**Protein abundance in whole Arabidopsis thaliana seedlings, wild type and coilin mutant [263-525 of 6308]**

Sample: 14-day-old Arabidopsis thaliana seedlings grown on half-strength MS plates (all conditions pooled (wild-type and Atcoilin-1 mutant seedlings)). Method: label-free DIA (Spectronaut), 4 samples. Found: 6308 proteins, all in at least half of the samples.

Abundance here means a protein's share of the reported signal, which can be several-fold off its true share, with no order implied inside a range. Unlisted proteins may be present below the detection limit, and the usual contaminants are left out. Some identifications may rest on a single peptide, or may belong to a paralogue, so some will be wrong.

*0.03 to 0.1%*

| symbol | protein name |
| --- | --- |
| AAC1 | ADP,ATP carrier protein 1, mitochondrial |
| AAC2 | ADP,ATP carrier protein 2, mitochondrial |
| AAE3 | Oxalate--CoA ligase |
| ACO2 | 1-aminocyclopropane-1-carboxylate oxidase 2 |
| ACT7 | Actin-7 |
| ADF3 | Actin-depolymerizing factor 3 |
| ALAAT1 | Alanine aminotransferase 1, mitochondrial |
| ALDH11A3 | NADP-dependent glyceraldehyde-3-phosphate dehydrogenase |
| APA1 | Aspartic proteinase A1 |
| AT1G03230.1 |  |
| At1g07660 | Histone H4 |
| AT1G10630.1 |  |
| At1g24360 | 3-oxoacyl-[acyl-carrier-protein] reductase, chloroplastic |
| At1g29880 | Glycine--tRNA ligase, mitochondrial 1 |
| At1g30230 | Elongation factor 1-delta 1 |
| At1g55840 | At1g55840/F14J16_2 |
| At1g57720 | Probable elongation factor 1-gamma 2 |
| At1g67280 | Probable lactoylglutathione lyase, chloroplastic |
| At1g68590 | Small ribosomal subunit protein cS23z |
| At1g76160 | Pectinesterase, putative |
| At1g78830 | EP1-like glycoprotein 2 |
| At2g20420 | Succinate--CoA ligase [ADP-forming] subunit beta, mitochondrial |
| At2g21530 | At2g21530 |
| At2g21870 | Probable ATP synthase 24 kDa subunit, mitochondrial |
| At2g27730 | Uncharacterized protein At2g27730, mitochondrial |
| At2g31390 | Probable fructokinase-1 |
| At2g35410 | Putative chloroplast RNA binding protein |
| At3g08030 | Uncharacterized protein At3g08030 |
| At3g08740 | Elongation factor P (EF-P) family protein |
| At3g25400 | dCTP pyrophosphatase 1 |
| At3g47520 | Malate dehydrogenase, chloroplastic |
| At4g02530 | Thylakoid lumenal 16.5 kDa protein, chloroplastic |
| At4g16260 | Probable glucan endo-1,3-beta-glucosidase At4g16260 |
| At4g23670 | Bet v I/Major latex protein domain-containing protein |
| At5g11420 | BIIDXI-like protein At5g11420 |
| At5g13450 | ATP synthase subunit O, mitochondrial |
| AT5G17710.1 |  |
| At5g19510 | Elongation factor 1-beta 2 |
| At5g58330 | Malate dehydrogenase [NADP], chloroplastic |
| AT5G62690.1 |  |
| atpF | ATP synthase subunit b, chloroplastic |
| BFRUCT3 | Acid beta-fructofuranosidase 3, vacuolar |
| CAS | Calcium sensing receptor, chloroplastic |
| CDSP32 | Thioredoxin-like protein CDSP32, chloroplastic |
| CP33 | RNA-binding protein CP33, chloroplastic |
| CPN10-2 | 10 kDa chaperonin 2, chloroplastic |
| CPN60 | Chaperonin CPN60, mitochondrial |
| CPX1 | Coproporphyrinogen-III oxidase 1, chloroplastic |
| CSY4 | Citrate synthase 4, mitochondrial |
| CYFBP | Fructose-1,6-bisphosphatase, cytosolic |
| CYP19-2 | Peptidyl-prolyl cis-trans isomerase CYP19-2 |
| CYP38 | Peptidyl-prolyl cis-trans isomerase CYP38, chloroplastic |
| CYSC1 | Bifunctional L-3-cyanoalanine synthase/cysteine synthase C1, mitochondrial |
| DHAR3 | Glutathione S-transferase DHAR3, chloroplastic |
| DJ1A | Protein DJ-1 homolog A |
| ERD14 | Dehydrin ERD14 |
| FDH1 | Formate dehydrogenase, chloroplastic/mitochondrial |
| FKBP13 | Peptidyl-prolyl cis-trans isomerase FKBP13, chloroplastic |
| FKBP16-4 | Peptidyl-prolyl cis-trans isomerase FKBP16-4, chloroplastic |
| FLA8 | Fasciclin-like arabinogalactan protein 8 |
| FOX2 | Berberine bridge enzyme-like 4 |
| FTSH5 | ATP-dependent zinc metalloprotease FTSH 5, chloroplastic |
| GDH3 | Glycine cleavage system H protein 3, mitochondrial |
| GLDP2 | Glycine dehydrogenase (decarboxylating) 2, mitochondrial |
| GPX7 | Putative glutathione peroxidase 7, chloroplastic |
| GRF1 | 14-3-3-like protein GF14 chi |
| GRF10 | 14-3-3-like protein GF14 epsilon |
| GRF2 | 14-3-3-like protein GF14 omega |
| GRF3 | 14-3-3-like protein GF14 psi |
| GRF8 | 14-3-3-like protein G-BOX factor 14 kappa |
| GRF9 | 14-3-3-like protein GF14 mu |
| GSA2 | Glutamate-1-semialdehyde 2,1-aminomutase 2, chloroplastic |
| HCF244 | Protein HIGH CHLOROPHYLL FLUORESCENCE PHENOTYPE 244, chloroplastic |
| HEME2 | Uroporphyrinogen decarboxylase 2, chloroplastic |
| HIRD11 | Dehydrin HIRD11 |
| HSP70-10 | Heat shock 70 kDa protein 10, mitochondrial |
| HSP90-3 | Heat shock protein 90-3 |
| IMDH1 | 3-isopropylmalate dehydrogenase 1, chloroplastic |
| JAL34 | Jacalin-related lectin 34 |
| KAS1 | 3-oxoacyl-[acyl-carrier-protein] synthase I, chloroplastic |
| KIN2 | Stress-induced protein KIN2 |
| LAP1 | Leucine aminopeptidase 1 |
| LHCA2 | Photosystem I chlorophyll a/b-binding protein 2, chloroplastic |
| MCA1 | Protein MID1-COMPLEMENTING ACTIVITY 1 |
| MET1 | Protein MET1, chloroplastic |
| ML3 | MD-2-related lipid-recognition protein 3 |
| MLP329 | MLP-like protein 329 |
| MLP423 | MLP-like protein 423 |
| MOD1 | Enoyl-[acyl-carrier-protein] reductase [NADH], chloroplastic |
| MS2 | 5-methyltetrahydropteroyltriglutamate--homocysteine methyltransferase 2 |
| MSD1 | Superoxide dismutase [Mn] 1, mitochondrial |
| NADP-ME2 | NADP-dependent malic enzyme 2 |
| OASA1 | Cysteine synthase 1 |
| OASB | Cysteine synthase, chloroplastic/chromoplastic |
| OASC | Cysteine synthase, mitochondrial |
| PAP1 | Probable plastid-lipid-associated protein 1, chloroplastic |
| PAP2 | Probable plastid-lipid-associated protein 2, chloroplastic |
| PAP3 | Probable plastid-lipid-associated protein 3, chloroplastic |
| PATL1 | Patellin-1 |
| PCAP1 | Plasma membrane-associated cation-binding protein 1 |
| PDIL1-1 | Protein disulfide isomerase-like 1-1 |
| PER32 | Peroxidase 32 |
| petD | Cytochrome b6-f complex subunit 4 |
| PGDH1 | D-3-phosphoglycerate dehydrogenase 1, chloroplastic |
| PGLP2 | Phosphoglycolate phosphatase 2 |
| PGM1 | 2,3-bisphosphoglycerate-independent phosphoglycerate mutase 1 |
| PGM2 | Probable 2,3-bisphosphoglycerate-independent phosphoglycerate mutase 2 |
| PKP1 | Plastidial pyruvate kinase 1, chloroplastic |
| PLAT2 | PLAT domain-containing protein 2 |
| PLDALPHA1 | Phospholipase D alpha 1 |
| PME18 | Pectinesterase/pectinesterase inhibitor 18 |
| POP2 | Gamma-aminobutyrate transaminase POP2, mitochondrial |
| PORB | Protochlorophyllide reductase B, chloroplastic |
| PPC2 | Phosphoenolpyruvate carboxylase 2 |
| PPL1 | PsbP-like protein 1, chloroplastic |
| PREP1 | Presequence protease 1, chloroplastic/mitochondrial |
| PRF2 | Profilin-2 |
| PSAE2 | Photosystem I reaction center subunit IV B, chloroplastic |
| PSAG | Photosystem I reaction center subunit V, chloroplastic |
| PSBR | Photosystem II 10 kDa polypeptide, chloroplastic |
| PSRP2 | Small ribosomal subunit protein cS22 |
| PURA | Adenylosuccinate synthetase, chloroplastic |
| RACK1C | Small ribosomal subunit protein RACK1x |
| RIDA | Reactive Intermediate Deaminase A, chloroplastic |
| RPL1 | Large ribosomal subunit protein uL1c |
| RPL10 | Large ribosomal subunit protein uL10c |
| RPL13AB | Large ribosomal subunit protein uL13y |
| RPL14A | Large ribosomal subunit protein eL14z |
| RPL15 | Large ribosomal subunit protein uL15c |
| rpl16 | Large ribosomal subunit protein uL16c |
| RPL18 | Large ribosomal subunit protein uL18c |
| rpl20 | Large ribosomal subunit protein bL20c |
| RPL21 | Large ribosomal subunit protein bL21c |
| RPL22C | Large ribosomal subunit protein eL22y |
| RPL23AA/RPL23AB | Large ribosomal subunit protein uL23z |
| RPL24A | Large ribosomal subunit protein eL24z |
| RPL27AB | Large ribosomal subunit protein uL15y |
| RPL27B | Large ribosomal subunit protein eL27y |
| RPL32A | Large ribosomal subunit protein eL32z |
| RPL34A | Large ribosomal subunit protein eL34z |
| RPL6 | Large ribosomal subunit protein uL6c |
| RPL6C | Large ribosomal subunit protein eL6x |
| RPL7AA | Large ribosomal subunit protein eL8z |
| RPL7B | Large ribosomal subunit protein uL30y |
| RPL9 | Large ribosomal subunit protein bL9c |
| RPP2A | Large ribosomal subunit protein P2z |
| RPS10 | Small ribosomal subunit protein uS10c |
| rps11 | Small ribosomal subunit protein uS11c |
| RPS11A | Small ribosomal subunit protein uS17z |
| RPS12C | Small ribosomal subunit protein eS12y |
| RPS13A | Small ribosomal subunit protein uS15z |
| rps14 | Small ribosomal subunit protein uS14c |
| RPS15AA | Small ribosomal subunit protein uS8z/uS8w |
| RPS17 | Small ribosomal subunit protein uS17c |
| RPS18A | Small ribosomal subunit protein uS13z/uS13y/uS13x |
| RPS19A | Small ribosomal subunit protein eS19z |
| rps2 | Small ribosomal subunit protein uS2c |
| RPS20B | Small ribosomal subunit protein uS10y |
| RPS26B | Small ribosomal subunit protein eS26z |
| RPS27A/RPS27B | Small ribosomal subunit protein eS27z |
| RPS28A | Small ribosomal subunit protein eS28z/eS28y |
| RPS2A/RPS2B | Small ribosomal subunit protein uS5z |
| rps3 | Small ribosomal subunit protein uS3c |
| RPS3AA | Small ribosomal subunit protein eS1z |
| RPS5A/RPS5B | Small ribosomal subunit protein uS7z |
| RPS6 | Small ribosomal subunit protein bS6c |
| RPS7B | Small ribosomal subunit protein eS7y |
| RPS9 | Small ribosomal subunit protein uS9c |
| SDH | Sorbitol dehydrogenase |
| SPDSYN1 | Spermidine synthase 1 |
| SSU1 | 3-isopropylmalate dehydratase small subunit 1 |
| TIG | Trigger factor-like protein TIG, Chloroplastic |
| TIP1-2 | Aquaporin TIP1-2 |
| TUBB5 | Tubulin beta-5 chain |
| UGD2 | UDP-glucose 6-dehydrogenase 2 |
| UGP2 | UTP--glucose-1-phosphate uridylyltransferase 2 |
| UP3 | Stress-response A/B barrel domain-containing protein UP3 |
| VHA-C | V-type proton ATPase subunit C |
| ZAR1 | Receptor protein kinase-like protein ZAR1 |

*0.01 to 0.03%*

| gene name | description |
| --- | --- |
| ABCG32 | ABC transporter G family member 32 |
| ACP4 | Acyl carrier protein 4, chloroplastic |
| ADK1 | Adenylate kinase 4 |
| APXS | L-ascorbate peroxidase S, chloroplastic/mitochondrial |
| ASP2 | Aspartate aminotransferase, cytoplasmic isozyme 1 |
| At1g09640 | Probable elongation factor 1-gamma 1 |
| At1g23190 | Probable phosphoglucomutase, cytoplasmic 1 |
| At1g29670 | GDSL esterase/lipase At1g29670 |
| At1g43560 | Thioredoxin Y2, chloroplastic |
| At1g71500 | Uncharacterized protein At1g71500 |
| At3g12390 | Nascent polypeptide-associated complex subunit alpha-like protein 1 |
| At3g17020 | AT3g17020/K14A17_14 |
| At3g54400 | Peptidase A1 domain-containing protein |
| At4g23895 | AT4G23895 protein |
| At4g39000 | Endoglucanase 23 |
| At5g02240 | Uncharacterized protein At5g02240 |
| AT5G13420.1 |  |
| BCA4 | Beta carbonic anhydrase 4 |
| BTF3 | Basic transcription factor 3 |
| CARB | Carbamoyl phosphate synthase arginine-specific large chain, chloroplastic |
| CBSX3 | CBS domain-containing protein CBSX3, mitochondrial |
| CHLD | Magnesium-chelatase subunit ChlD, chloroplastic |
| CHLM | Magnesium protoporphyrin IX methyltransferase, chloroplastic |
| clpP1 | Chloroplastic ATP-dependent Clp protease proteolytic subunit 1 |
| FER1 | Ferritin-1, chloroplastic |
| FHIT | Bifunctional bis(5'-adenosyl)-triphosphatase/adenylylsulfatase FHIT |
| FLA7 | Fasciclin-like arabinogalactan protein 7 |
| GEP | Probable glutamyl endopeptidase, chloroplastic |
| GGAT2 | Glutamate--glyoxylate aminotransferase 2 |
| GRF6 | 14-3-3-like protein G-BOX factor 14 lambda |
| GRF7 | 14-3-3-like protein GF14 nu |
| GSH1 | Glutamate--cysteine ligase, chloroplastic |
| HEMB1 | Delta-aminolevulinic acid dehydratase 1, chloroplastic |
| HOL1 | Thiocyanate methyltransferase 1 |
| HPR2 | Glyoxylate/hydroxypyruvate reductase A HPR2 |
| HSP70-14 | Heat shock 70 kDa protein 14 |
| HSP70-3 | Heat shock 70 kDa protein 3 |
| HSP90-6 | Heat shock protein 90-6, mitochondrial |
| HSP90-7 | Endoplasmin homolog |
| IDH1 | Isocitrate dehydrogenase [NAD] regulatory subunit 1, mitochondrial |
| IIL1 | 3-isopropylmalate dehydratase large subunit, chloroplastic |
| ISPF | 2-C-methyl-D-erythritol 2,4-cyclodiphosphate synthase, chloroplastic |
| ISPG | 4-hydroxy-3-methylbut-2-en-1-yl diphosphate synthase (ferredoxin), chloroplastic |
| LHCA1 | Chlorophyll a-b binding protein 6, chloroplastic |
| LHCB4.2 | Chlorophyll a-b binding protein CP29.2, chloroplastic |
| LYSA1 | Diaminopimelate decarboxylase 1, chloroplastic |
| MDAR2 | Monodehydroascorbate reductase 2 |
| MP3 | Probable steroid-binding protein 3 |
| MPA1 | Puromycin-sensitive aminopeptidase |
| MSR4 | Peptide methionine sulfoxide reductase A4, chloroplastic |
| NMT2 | Phosphoethanolamine N-methyltransferase 2 |
| NQR | NADPH:quinone oxidoreductase |
| NRP1 | Nodulin-related protein 1 |
| OMT1 | Flavone 3'-O-methyltransferase 1 |
| OOP | Organellar oligopeptidase A, chloroplastic/mitochondrial |
| PAP13 | Probable plastid-lipid-associated protein 13, chloroplastic |
| PATL2 | Patellin-2 |
| PBA1 | Proteasome subunit beta type-6 |
| PER22 | Peroxidase 22 |
| petB | Cytochrome b6 |
| PGI1 | Glucose-6-phosphate isomerase 1, chloroplastic |
| PHS2 | Alpha-glucan phosphorylase 2, cytosolic |
| PORC | Protochlorophyllide reductase C, chloroplastic |
| PRXIIF | Peroxiredoxin-2F, mitochondrial |
| psaD1 | Photosystem I reaction center subunit II-1, chloroplastic |
| RGP1 | UDP-arabinopyranose mutase 1 |
| RPL10AA | Large ribosomal subunit protein uL1z |
| RPL17A | Large ribosomal subunit protein uL22z |
| RPL18AD/RPL18A1 | Large ribosomal subunit protein eL20w |
| RPL7AB | Large ribosomal subunit protein eL8y |
| RPS13 | Small ribosomal subunit protein uS13c |
| RPS16-1 | Small ribosomal subunit protein bS16cy |
| RPS17A/RPS17B/RPS17D | Small ribosomal subunit protein eS17z |
| rps19 | Small ribosomal subunit protein uS19c |
| RPS25B | Small ribosomal subunit protein eS25y |
| RPS27D | Small ribosomal subunit protein eS27w |
| RPS31 | Small ribosomal subunit protein bTHXc |
| rps7-A | Small ribosomal subunit protein uS7cz/uS7cy |
| RPS7A | Small ribosomal subunit protein eS7z |
| rps8 | Small ribosomal subunit protein uS8c |
| SBT1.4 | Subtilisin-like protease SBT1.4 |
| THI1 | Thiamine thiazole synthase, chloroplastic |
| TIP1-1 | Aquaporin TIP1-1 |
| UPP | Uracil phosphoribosyltransferase, chloroplastic |